# TCDM_04218 Choline dehydrogenase in Trypanosoma cruzi

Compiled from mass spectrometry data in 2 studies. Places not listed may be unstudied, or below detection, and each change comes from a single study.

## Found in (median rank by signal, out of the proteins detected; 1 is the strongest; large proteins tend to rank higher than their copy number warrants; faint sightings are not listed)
  cultured cells; no. 1300 of 3400 (2 studies, 1100 to 1600)
  cultured cells (Trypanosoma cruzi with Rattus norvegicus); no. 1400 of 3100 (1 study)

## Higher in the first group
  Trypanosoma cruzi Sylvio X10 metacyclic trypomastigotes purified from culture vs Trypanosoma cruzi Sylvio X10 epimastigotes from axenic culture; metacyclic trypomastigotes vs epimastigotes: 2.2× (n=4)